Title: TG 18:3_44:12

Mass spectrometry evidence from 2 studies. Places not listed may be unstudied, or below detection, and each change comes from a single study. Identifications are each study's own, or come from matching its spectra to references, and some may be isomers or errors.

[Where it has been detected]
- liver (Mus musculus)	1 study
- liver tumor (Mus musculus)	1 study

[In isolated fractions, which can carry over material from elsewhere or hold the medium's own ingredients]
- SH-SY5Y cells, endolysosomes (Homo sapiens)	1 study